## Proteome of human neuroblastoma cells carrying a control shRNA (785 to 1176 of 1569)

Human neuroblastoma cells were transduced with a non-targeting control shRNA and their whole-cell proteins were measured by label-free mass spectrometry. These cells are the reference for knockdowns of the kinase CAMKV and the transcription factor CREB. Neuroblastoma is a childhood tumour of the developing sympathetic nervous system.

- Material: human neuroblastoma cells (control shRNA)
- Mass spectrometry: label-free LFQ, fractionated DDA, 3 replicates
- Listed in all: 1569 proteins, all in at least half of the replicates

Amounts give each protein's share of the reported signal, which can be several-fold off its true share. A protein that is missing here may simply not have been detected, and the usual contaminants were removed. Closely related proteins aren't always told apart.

| symbol | protein | share (ppm) |
| --- | --- | --- |
| ATP6V1E1 | V-type proton ATPase subunit E 1 | 140 |
| SUGP2 | SURP and G-patch domain-containing protein 2 | 140 |
| NOL6 | Nucleolar protein 6 | 140 |
| MXRA7 | Matrix-remodeling-associated protein 7 | 140 |
| TPX2 | Targeting protein for Xklp2 | 140 |
| KPNA3 | Importin subunit alpha-4 | 140 |
| CLIC1 | Chloride intracellular channel protein 1 | 140 |
| NUCB1 | Nucleobindin-1 | 140 |
| WARS1 | Tryptophan--tRNA ligase, cytoplasmic | 140 |
| TTLL12 | Tubulin--tyrosine ligase-like protein 12 | 140 |
| SDC1 | Syndecan-1 | 130 |
| NOP56 | Nucleolar protein 56 | 130 |
| ARID1A | AT-rich interactive domain-containing protein 1A | 130 |
| KPNA2 | Importin subunit alpha-1 | 130 |
| HOXC4 | Homeobox protein Hox-C4 | 130 |
| MDN1 | Midasin | 130 |
| PSMC4 | 26S proteasome regulatory subunit 6B | 130 |
| UGGT1 | UDP-glucose:glycoprotein glucosyltransferase 1 | 130 |
| CBR1 | Carbonyl reductase [NADPH] 1 | 130 |
| OPA1 | Dynamin-like GTPase OPA1, mitochondrial | 130 |
| DDX46 | Probable ATP-dependent RNA helicase DDX46 | 130 |
| CRMP1 | Dihydropyrimidinase-related protein 1 | 130 |
| TPR | Nucleoprotein TPR | 130 |
| PRPF6 | Pre-mRNA-processing factor 6 | 130 |
| PRPF31 | U4/U6 small nuclear ribonucleoprotein Prp31 | 130 |
| HIBADH | 3-hydroxyisobutyrate dehydrogenase, mitochondrial | 130 |
| MYL12A/MYL12B | Myosin regulatory light chain 12A | 130 |
| RECQL | ATP-dependent DNA helicase Q1 | 130 |
| YWHAH | 14-3-3 protein eta | 130 |
| EIF2A | Eukaryotic translation initiation factor 2A | 130 |
| ATP5F1C | ATP synthase F(1) complex subunit gamma, mitochondrial | 130 |
| CWC27 | Spliceosome-associated protein CWC27 homolog | 130 |
| SELENOH | Selenoprotein H | 130 |
| CSNK2A1/CSNK2A3 | Casein kinase II subunit alpha | 130 |
| TP53I3 | Quinone oxidoreductase PIG3 | 130 |
| ADRM1 | Proteasomal ubiquitin receptor ADRM1 | 130 |
| BAX | Apoptosis regulator BAX | 130 |
| NANS | N-acetylneuraminate-9-phosphate synthase | 130 |
| CDV3 | Protein CDV3 homolog | 130 |
| VAT1 | Synaptic vesicle membrane protein VAT-1 homolog | 130 |
| NSF | Vesicle-fusing ATPase | 130 |
| ZC3H18 | Zinc finger CCCH domain-containing protein 18 | 130 |
| CLVS2 | Clavesin-2 | 130 |
| NUP98 | Nuclear pore complex protein Nup98-Nup96 | 130 |
| UBTF | Nucleolar transcription factor 1 | 130 |
| GSK3B | Glycogen synthase kinase-3 beta | 130 |
| UBXN7 | UBX domain-containing protein 7 | 130 |
| EIF3K | Eukaryotic translation initiation factor 3 subunit K | 130 |
| UBQLN2 | Ubiquilin-2 | 130 |
| SMC1A | Structural maintenance of chromosomes protein 1A | 130 |
| MTA1 | Metastasis-associated protein MTA1 | 130 |
| TRIR | Telomerase RNA component interacting RNase | 130 |
| MRTO4 | mRNA turnover protein 4 homolog | 130 |
| SBNO1 | Protein strawberry notch homolog 1 | 120 |
| ZFR | Zinc finger RNA-binding protein | 120 |
| ZNF512 | Zinc finger protein 512 | 120 |
| LBR | Delta(14)-sterol reductase LBR | 120 |
| OGDH | 2-oxoglutarate dehydrogenase complex component E1 | 120 |
| THOP1 | Thimet oligopeptidase | 120 |
| MAP4 | Microtubule-associated protein 4 | 120 |
| RBX1 | E3 ubiquitin-protein ligase RBX1 | 120 |
| PPME1 | Protein phosphatase methylesterase 1 | 120 |
| ATXN2L | Ataxin-2-like protein | 120 |
| GEMIN5 | Gem-associated protein 5 | 120 |
| IRF2BP2 | Interferon regulatory factor 2-binding protein 2 | 120 |
| DYNC1LI1 | Cytoplasmic dynein 1 light intermediate chain 1 | 120 |
| PFDN5 | Prefoldin subunit 5 | 120 |
| HDLBP | Vigilin | 120 |
| EZR | Ezrin | 120 |
| BSG | Basigin | 120 |
| USO1 | General vesicular transport factor p115 | 120 |
| PPP3CA | Protein phosphatase 3 catalytic subunit alpha | 120 |
| PRRC2C | Protein PRRC2C | 120 |
| JPT2 | Jupiter microtubule associated homolog 2 | 120 |
| DPYSL3 | Dihydropyrimidinase-related protein 3 | 120 |
| FAM162A | Protein FAM162A | 120 |
| USP10 | Ubiquitin carboxyl-terminal hydrolase 10 | 120 |
| ZYX | Zyxin | 120 |
| RBM4/RBM4B | RNA-binding protein 4 | 120 |
| NOP2 | 28S rRNA (cytosine(4447)-C(5))-methyltransferase | 120 |
| SMARCC2 | SWI/SNF complex subunit SMARCC2 | 120 |
| PLAA | Phospholipase A-2-activating protein | 120 |
| SMC4 | Structural maintenance of chromosomes protein 4 | 120 |
| UTP14A | U3 small nucleolar RNA-associated protein 14 homolog A | 120 |
| MYG1 | MYG1 exonuclease | 120 |
| RPRD1B | Regulation of nuclear pre-mRNA domain-containing protein 1B | 110 |
| GLOD4 | Glyoxalase domain-containing protein 4 | 110 |
| ASF1A | Histone chaperone ASF1A | 110 |
| KLC1 | Kinesin light chain 1 | 110 |
| G6PD | Glucose-6-phosphate 1-dehydrogenase | 110 |
| SRP68 | Signal recognition particle subunit SRP68 | 110 |
| EIF4EBP1 | Eukaryotic translation initiation factor 4E-binding protein 1 | 110 |
| SLC3A2 | Amino acid transporter heavy chain SLC3A2 | 110 |
| GUK1 | Guanylate kinase | 110 |
| FKBP3 | Peptidyl-prolyl cis-trans isomerase FKBP3 | 110 |
| ARL8A/ARL8B | ADP-ribosylation factor-like protein 8A | 110 |
| MLEC | Malectin | 110 |
| DPP3 | Dipeptidyl peptidase 3 | 110 |
| RFC3 | Replication factor C subunit 3 | 110 |
| ATP1A1/ATP1A3 | Sodium/potassium-transporting ATPase subunit alpha-1 | 110 |
| UCHL5 | Ubiquitin carboxyl-terminal hydrolase isozyme L5 | 110 |
| UBR4 | E3 ubiquitin-protein ligase UBR4 | 110 |
| WDR18 | WD repeat-containing protein 18 | 110 |
| YLPM1 | YLP motif-containing protein 1 | 110 |
| EXOSC6 | Exosome complex component MTR3 | 110 |
| CYRIB | CYFIP-related Rac1 interactor B | 110 |
| SEC24C | Protein transport protein Sec24C | 110 |
| TXLNA | Alpha-taxilin | 110 |
| ENAH | Protein enabled homolog | 110 |
| TMEM165 | Putative divalent cation/proton antiporter TMEM165 | 110 |
| SEC22B | Vesicle-trafficking protein SEC22b | 110 |
| RANBP2 | E3 SUMO-protein ligase RanBP2 | 110 |
| U2SURP | U2 snRNP-associated SURP motif-containing protein | 110 |
| NUP214 | Nuclear pore complex protein Nup214 | 110 |
| RALA | Ras-related protein Ral-A | 110 |
| ARF5 | ADP-ribosylation factor 5 | 110 |
| SPAG9 | C-Jun-amino-terminal kinase-interacting protein 4 | 110 |
| ECPAS | Proteasome adapter and scaffold protein ECM29 | 110 |
| ELAVL1 | ELAV-like protein 1 | 110 |
| AKAP8L | A-kinase anchor protein 8-like | 110 |
| LAS1L | Ribosomal biogenesis protein LAS1L | 110 |
| OXSR1 | Serine/threonine-protein kinase OSR1 | 110 |
| SRSF3 | Serine/arginine-rich splicing factor 3 | 110 |
| UTP15 | U3 small nucleolar RNA-associated protein 15 homolog | 110 |
| CHAMP1 | Chromosome alignment-maintaining phosphoprotein 1 | 110 |
| RAB14 | Ras-related protein Rab-14 | 110 |
| BAZ1B | Tyrosine-protein kinase BAZ1B | 110 |
| CBX1 | Chromobox protein homolog 1 | 110 |
| DIMT1 | Dimethyladenosine transferase | 110 |
| NOL11 | Nucleolar protein 11 | 110 |
| TSG101 | Tumor susceptibility gene 101 protein | 110 |
| USP7 | Ubiquitin carboxyl-terminal hydrolase 7 | 110 |
| VPS37B | Vacuolar protein sorting-associated protein 37B | 100 |
| RER1 | Protein RER1 | 100 |
| ACO1 | Cytoplasmic aconitate hydratase | 100 |
| METTL1 | tRNA (guanine-N(7)-)-methyltransferase | 100 |
| XPO5 | Exportin-5 | 100 |
| ETFB | Electron transfer flavoprotein subunit beta | 100 |
| SMC2 | Structural maintenance of chromosomes protein 2 | 100 |
| RPA3 | Replication protein A 14 kDa subunit | 100 |
| CRKL | Crk-like protein | 100 |
| GNAO1 | Guanine nucleotide-binding protein G(o) subunit alpha | 100 |
| RAD21 | Double-strand-break repair protein rad21 homolog | 100 |
| RCL1 | RNA 3'-terminal phosphate cyclase-like protein | 100 |
| HSPA12A | Heat shock 70 kDa protein 12A | 100 |
| HTATSF1 | 17S U2 SnRNP complex component HTATSF1 | 100 |
| PPM1G | Protein phosphatase 1G | 100 |
| CFAP298 | Cilia- and flagella-associated protein 298 | 100 |
| PYM1 | Partner of Y14 and mago | 100 |
| AP3M1 | AP-3 complex subunit mu-1 | 100 |
| RPS13 | Small ribosomal subunit protein uS15 | 100 |
| PSMA6 | Proteasome subunit alpha type-6 | 100 |
| CNOT2 | CCR4-NOT transcription complex subunit 2 | 100 |
| MYDGF | Myeloid-derived growth factor | 100 |
| SNW1 | SNW domain-containing protein 1 | 100 |
| ISOC1 | Isochorismatase domain-containing protein 1 | 100 |
| PGM2 | Phosphopentomutase | 99 |
| NUCKS1 | Nuclear ubiquitous casein and cyclin-dependent kinase substrate 1 | 99 |
| MRPS22 | Small ribosomal subunit protein mS22 | 99 |
| GTF2F1 | General transcription factor IIF subunit 1 | 98 |
| TCEA1 | Transcription elongation factor A protein 1 | 98 |
| GRSF1 | G-rich sequence factor 1 | 97 |
| PTRH2 | Peptidyl-tRNA hydrolase 2, mitochondrial | 97 |
| PCMT1 | Protein-L-isoaspartate(D-aspartate) O-methyltransferase | 97 |
| COA4 | Cytochrome c oxidase assembly factor 4 homolog, mitochondrial | 96 |
| NOMO2/NOMO3 | BOS complex subunit NOMO2 | 96 |
| ERLIN2 | Erlin-2 | 96 |
| SART3 | Spliceosome associated factor 3, U4/U6 recycling protein | 96 |
| HNRNPUL2 | Heterogeneous nuclear ribonucleoprotein U-like protein 2 | 96 |
| RCN2 | Reticulocalbin-2 | 96 |
| RRM2 | Ribonucleoside-diphosphate reductase subunit M2 | 95 |
| PGLS | 6-phosphogluconolactonase | 95 |
| SRP72 | Signal recognition particle subunit SRP72 | 95 |
| PEX14 | Peroxisomal membrane protein PEX14 | 94 |
| NUP35 | Nucleoporin NUP35 | 94 |
| IPO9 | Importin-9 | 93 |
| GAP43 | Neuromodulin | 93 |
| OSBP | Oxysterol-binding protein 1 | 93 |
| PUM1 | Pumilio homolog 1 | 93 |
| COPS8 | COP9 signalosome complex subunit 8 | 93 |
| GORASP2 | Golgi reassembly-stacking protein 2 | 92 |
| DMAC1 | Distal membrane-arm assembly complex protein 1 | 92 |
| XPOT | Exportin-T | 92 |
| TBCD | Tubulin-specific chaperone D | 91 |
| PABPC1 | Polyadenylate-binding protein 1 | 91 |
| SMARCE1 | SWI/SNF-related matrix-associated actin-dependent regulator of chromatin subfamily E member 1 | 91 |
| PDCD11 | Protein RRP5 homolog | 91 |
| SARM1 | NAD(+) hydrolase SARM1 | 91 |
| QDPR | Dihydropteridine reductase | 91 |
| EXOSC3 | Exosome complex component RRP40 | 91 |
| TIMM44 | Mitochondrial import inner membrane translocase subunit TIM44 | 91 |
| HNRNPUL1 | Heterogeneous nuclear ribonucleoprotein U-like protein 1 | 90 |
| MAP2K2 | Dual specificity mitogen-activated protein kinase kinase 2 | 90 |
| PGRMC1 | Membrane-associated progesterone receptor component 1 | 90 |
| STAU1 | Double-stranded RNA-binding protein Staufen homolog 1 | 90 |
| PACSIN2 | Protein kinase C and casein kinase substrate in neurons protein 2 | 90 |
| RPA2 | Replication protein A 32 kDa subunit | 90 |
| ARCN1 | Coatomer subunit delta | 90 |
| VAMP3 | Vesicle-associated membrane protein 3 | 89 |
| RRP1 | Ribosomal RNA processing protein 1 homolog A | 89 |
| SMN1 | Survival motor neuron protein | 89 |
| LAMB1 | Laminin subunit beta-1 | 88 |
| HEBP2 | Heme-binding protein 2 | 88 |
| MRPS18B | Small ribosomal subunit protein mS40 | 88 |
| ARHGEF2 | Rho guanine nucleotide exchange factor 2 | 88 |
| CPT1A | Carnitine O-palmitoyltransferase 1, liver isoform | 88 |
| WIZ | Protein Wiz | 87 |
| TRIP13 | Pachytene checkpoint protein 2 homolog | 87 |
| UTP6 | U3 small nucleolar RNA-associated protein 6 homolog | 87 |
| EIF2S3/EIF2S3B | Eukaryotic translation initiation factor 2 subunit 3 | 87 |
| PDHB | Pyruvate dehydrogenase E1 component subunit beta, mitochondrial | 86 |
| BPNT1 | 3'(2'),5'-bisphosphate nucleotidase 1 | 86 |
| GDAP1 | Ganglioside-induced differentiation-associated protein 1 | 86 |
| BOLA2 | BolA-like protein 2 | 85 |
| NIPSNAP3A | Protein NipSnap homolog 3A | 85 |
| ELAVL3 | ELAV-like protein 3 | 85 |
| SAFB2 | Scaffold attachment factor B2 | 85 |
| GNG2 | Guanine nucleotide-binding protein G(I)/G(S)/G(O) subunit gamma-2 | 85 |
| GIPC1 | PDZ domain-containing protein GIPC1 | 84 |
| PES1 | Pescadillo homolog | 84 |
| HDHD5 | Haloacid dehalogenase-like hydrolase domain-containing 5 | 84 |
| HIP1R | Huntingtin-interacting protein 1-related protein | 84 |
| TAGLN2 | Transgelin-2 | 84 |
| TARS1 | Threonine--tRNA ligase 1, cytoplasmic | 83 |
| CHTOP | Chromatin target of PRMT1 protein | 83 |
| DDX24 | ATP-dependent RNA helicase DDX24 | 83 |
| MAP7D1 | MAP7 domain-containing protein 1 | 83 |
| ESF1 | ESF1 homolog | 82 |
| DCTN1 | Dynactin subunit 1 | 82 |
| PNPO | Pyridoxine-5'-phosphate oxidase | 82 |
| NAE1 | NEDD8-activating enzyme E1 regulatory subunit | 82 |
| LYAR | Cell growth-regulating nucleolar protein | 82 |
| DCAF5 | DDB1- and CUL4-associated factor 5 | 82 |
| NOSIP | Nitric oxide synthase-interacting protein | 82 |
| ATAD3A | ATPase family AAA domain-containing protein 3A | 82 |
| RAB10 | Ras-related protein Rab-10 | 81 |
| CTNND1 | Catenin delta-1 | 81 |
| SH3PXD2B | SH3 and PX domain-containing protein 2B | 81 |
| SENP3 | Sentrin-specific protease 3 | 81 |
| CEP44 | Centrosomal protein of 44 kDa | 81 |
| CPSF7 | Cleavage and polyadenylation specificity factor subunit 7 | 81 |
| EIF3L | Eukaryotic translation initiation factor 3 subunit L | 80 |
| DRG1 | Developmentally-regulated GTP-binding protein 1 | 80 |
| WBP11 | WW domain-binding protein 11 | 80 |
| GINS1 | DNA replication complex GINS protein PSF1 | 80 |
| WDR5 | WD repeat-containing protein 5 | 80 |
| QTRT1 | Queuine tRNA-ribosyltransferase catalytic subunit 1 | 80 |
| AHNAK | Neuroblast differentiation-associated protein AHNAK | 80 |
| ELAC2 | Zinc phosphodiesterase ELAC protein 2 | 80 |
| HUWE1 | E3 ubiquitin-protein ligase HUWE1 | 80 |
| RFC4 | Replication factor C subunit 4 | 79 |
| DIS3 | Exosome complex exonuclease RRP44 | 79 |
| PCNP | PEST proteolytic signal-containing nuclear protein | 79 |
| BAZ1A | Bromodomain adjacent to zinc finger domain protein 1A | 79 |
| ACAT2 | Acetyl-CoA acetyltransferase, cytosolic | 79 |
| TXNL1 | Thioredoxin-like protein 1 | 79 |
| AQR | RNA helicase aquarius | 79 |
| AFDN | Afadin | 79 |
| CTPS2 | CTP synthase 2 | 78 |
| SMARCC1 | SWI/SNF complex subunit SMARCC1 | 78 |
| POLR1G | DNA-directed RNA polymerase I subunit RPA34 | 77 |
| TMED2 | Transmembrane emp24 domain-containing protein 2 | 77 |
| ADSL | Adenylosuccinate lyase | 77 |
| GPS1 | COP9 signalosome complex subunit 1 | 77 |
| NTPCR | Cancer-related nucleoside-triphosphatase | 76 |
| CCAR1 | Cell division cycle and apoptosis regulator protein 1 | 76 |
| KIFC1 | Kinesin-like protein KIFC1 | 76 |
| SNX2 | Sorting nexin-2 | 76 |
| COPS7B | COP9 signalosome complex subunit 7b | 76 |
| RRBP1 | Ribosome-binding protein 1 | 76 |
| DAZAP1 | DAZ-associated protein 1 | 75 |
| TNPO2 | Transportin-2 | 75 |
| DNMT1 | DNA (cytosine-5)-methyltransferase 1 | 75 |
| PSMA7 | Proteasome subunit alpha type-7 | 75 |
| XRCC1 | DNA repair protein XRCC1 | 75 |
| COPA | Coatomer subunit alpha | 74 |
| PDCD10 | Programmed cell death protein 10 | 74 |
| CAMK2D | Calcium/calmodulin-dependent protein kinase type II subunit delta | 74 |
| RHOT1 | Mitochondrial Rho GTPase 1 | 74 |
| BCL7A | B-cell CLL/lymphoma 7 protein family member A | 74 |
| HLA-A/HLA-C/HLA-H | HLA class I histocompatibility antigen, A alpha chain | 74 |
| ZC3H11A | Zinc finger CCCH domain-containing protein 11A | 74 |
| AIP | AH receptor-interacting protein | 74 |
| LMNA | Prelamin-A/C | 74 |
| CEBPZ | CCAAT/enhancer-binding protein zeta | 73 |
| CHMP4A | Charged multivesicular body protein 4a | 73 |
| RNF40 | E3 ubiquitin-protein ligase BRE1B | 72 |
| SEC31A | Protein transport protein Sec31A | 72 |
| NCAPH | Condensin complex subunit 2 | 72 |
| GTPBP1 | GTP-binding protein 1 | 72 |
| RAB1A | Ras-related protein Rab-1A | 72 |
| OGT | UDP-N-acetylglucosamine--peptide N-acetylglucosaminyltransferase 110 kDa subunit | 72 |
| DBNL | Drebrin-like protein | 72 |
| GSTM3 | Glutathione S-transferase Mu 3 | 72 |
| NUP155 | Nuclear pore complex protein Nup155 | 72 |
| RBM22 | Pre-mRNA-splicing factor RBM22 | 71 |
| NDUFS2 | NADH dehydrogenase [ubiquinone] iron-sulfur protein 2, mitochondrial | 71 |
| MTHFD2 | Bifunctional methylenetetrahydrofolate dehydrogenase/cyclohydrolase, mitochondrial | 71 |
| RBM25 | RNA-binding protein 25 | 71 |
| UHRF1 | E3 ubiquitin-protein ligase UHRF1 | 71 |
| USP14 | Ubiquitin carboxyl-terminal hydrolase 14 | 71 |
| GTF3C4 | General transcription factor 3C polypeptide 4 | 71 |
| ALDH7A1 | Alpha-aminoadipic semialdehyde dehydrogenase | 71 |
| SPART | Spartin | 70 |
| RCOR1 | REST corepressor 1 | 70 |
| UBXN4 | UBX domain-containing protein 4 | 70 |
| SRPK1 | SRSF protein kinase 1 | 70 |
| IMPA1 | Inositol monophosphatase 1 | 70 |
| ADD1 | Alpha-adducin | 70 |
| ERO1A | ERO1-like protein alpha | 69 |
| EIF2B5 | Translation initiation factor eIF2B subunit epsilon | 69 |
| TRMT10C | tRNA methyltransferase 10 homolog C | 69 |
| CNP | 2',3'-cyclic-nucleotide 3'-phosphodiesterase | 69 |
| NT5DC1 | 5'-nucleotidase domain-containing protein 1 | 69 |
| DNM1 | Dynamin-1 | 68 |
| PLS1 | Plastin-1 | 68 |
| DCTN4 | Dynactin subunit 4 | 68 |
| GOLIM4 | Golgi integral membrane protein 4 | 68 |
| DDRGK1 | DDRGK domain-containing protein 1 | 68 |
| DHX38 | Pre-mRNA-splicing factor ATP-dependent RNA helicase PRP16 | 68 |
| ARRB2 | Beta-arrestin-2 | 68 |
| THUMPD3 | tRNA (guanine(6)-N(2))-methyltransferase THUMP3 | 68 |
| NIFK | MKI67 FHA domain-interacting nucleolar phosphoprotein | 68 |
| PCF11 | Pre-mRNA cleavage complex 2 protein Pcf11 | 68 |
| FKBP5 | Peptidyl-prolyl cis-trans isomerase FKBP5 | 68 |
| NUP205 | Nuclear pore complex protein Nup205 | 68 |
| TERF2IP | Telomeric repeat-binding factor 2-interacting protein 1 | 67 |
| RBM10 | RNA-binding protein 10 | 67 |
| DCTPP1 | dCTP pyrophosphatase 1 | 67 |
| SMARCB1 | SWI/SNF-related matrix-associated actin-dependent regulator of chromatin subfamily B member 1 | 67 |
| TBRG4 | FAST kinase domain-containing protein 4 | 65 |
| SLC2A1 | Solute carrier family 2, facilitated glucose transporter member 1 | 65 |
| THUMPD1 | THUMP domain-containing protein 1 | 65 |
| CDC73 | Parafibromin | 65 |
| NUP85 | Nuclear pore complex protein Nup85 | 65 |
| SRP54 | Signal recognition particle subunit SRP54 | 65 |
| TALDO1 | Transaldolase | 65 |
| PDCD4 | Programmed cell death protein 4 | 64 |
| TIMMDC1 | Complex I assembly factor TIMMDC1, mitochondrial | 64 |
| FTH1 | Ferritin heavy chain | 64 |
| KIF21A | Kinesin-like protein KIF21A | 64 |
| DDX23 | Probable ATP-dependent RNA helicase DDX23 | 64 |
| SNX3 | Sorting nexin-3 | 64 |
| MSH2 | DNA mismatch repair protein Msh2 | 63 |
| BRD3 | Bromodomain-containing protein 3 | 63 |
| NHERF1 | Na(+)/H(+) exchange regulatory cofactor NHE-RF1 | 63 |
| NRDC | Nardilysin | 63 |
| DDX47 | Probable ATP-dependent RNA helicase DDX47 | 63 |
| NCAPG | Condensin complex subunit 3 | 63 |
| COPS4 | COP9 signalosome complex subunit 4 | 63 |
| NNT | NAD(P) transhydrogenase, mitochondrial | 63 |
| SLC25A11 | Mitochondrial 2-oxoglutarate/malate carrier protein | 62 |
| CCDC88A | Girdin | 62 |
| FAM120A | Constitutive coactivator of PPAR-gamma-like protein 1 | 62 |
| EEF1E1 | Eukaryotic translation elongation factor 1 epsilon-1 | 61 |
| NAT10 | RNA cytidine acetyltransferase | 61 |
| UBE4B | Ubiquitin conjugation factor E4 B | 61 |
| DYNC1LI2 | Cytoplasmic dynein 1 light intermediate chain 2 | 61 |
| CUL4A | Cullin-4A | 61 |
| MAVS | Mitochondrial antiviral-signaling protein | 61 |
| GSS | Glutathione synthetase | 61 |
| KIF5C | Kinesin heavy chain isoform 5C | 61 |
| NDUFB9 | NADH dehydrogenase [ubiquinone] 1 beta subcomplex subunit 9 | 60 |
| AP3B2 | AP-3 complex subunit beta-2 | 60 |
| RANGAP1 | Ran GTPase-activating protein 1 | 60 |
| LZIC | Protein LZIC | 59 |
| SAP18 | Histone deacetylase complex subunit SAP18 | 59 |
| ZNF638 | Zinc finger protein 638 | 59 |
| CHLSN | Protein cholesin | 59 |
| KIF23 | Kinesin-like protein KIF23 | 59 |
| DHX30 | ATP-dependent RNA helicase DHX30 | 58 |
| SAMD1 | Sterile alpha motif domain-containing protein 1 | 58 |
| PAPOLA/PAPOLB | Poly(A) polymerase alpha | 58 |
| NUP88 | Nuclear pore complex protein Nup88 | 58 |
| CSRP2 | Cysteine and glycine-rich protein 2 | 57 |
| SPDL1 | Protein Spindly | 57 |
| RRP8 | Ribosomal RNA-processing protein 8 | 57 |
| CPPED1 | Serine/threonine-protein phosphatase CPPED1 | 57 |
| TMOD3 | Tropomodulin-3 | 57 |
| PAXBP1 | PAX3- and PAX7-binding protein 1 | 56 |
| OGA | Protein O-GlcNAcase | 56 |
| IRGQ | Immunity-related GTPase family Q protein | 56 |
| TKFC | Triokinase/FMN cyclase | 56 |
| SFXN1 | Sideroflexin-1 | 56 |
| MBD3 | Methyl-CpG-binding domain protein 3 | 56 |
| ALG5 | Dolichyl-phosphate beta-glucosyltransferase | 56 |
| KIF2C | Kinesin-like protein KIF2C | 56 |
| GPHN | Gephyrin | 56 |
| PRIM2 | DNA primase large subunit | 56 |
| UNG | Uracil-DNA glycosylase | 56 |
| IDH1 | Isocitrate dehydrogenase [NADP] cytoplasmic | 56 |
| WTAP | Pre-mRNA-splicing regulator WTAP | 56 |